HDX, Highly divergent homeobox in Homo sapiens

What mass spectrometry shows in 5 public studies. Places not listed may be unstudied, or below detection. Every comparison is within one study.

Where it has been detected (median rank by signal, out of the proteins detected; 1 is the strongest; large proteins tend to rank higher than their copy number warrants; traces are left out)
• MAST109 cells  rank 1700 of 8700 (1 study)
• Mast97 cells  rank 1800 of 8700 (1 study)
• KCNR cells  rank 2100 of 8700 (1 study)
• CD4+CCR6+ T cells  rank 3400 of 5000 (1 study)

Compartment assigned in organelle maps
• nucleus  NCI-H1975 cells, NCI-H2009 cells

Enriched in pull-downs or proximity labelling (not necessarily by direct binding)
• IL-23alpha co-IP vs empty vector, both UV-irradiated, in co-immunoprecipitates from transfected human cells: 2.3-fold (n=3)
• TurboID-PML wild type vs TurboID alone, in streptavidin pull-downs from human U2OS cell lines stably expressing TurboID constructs: quantified only in PML WT (n=3)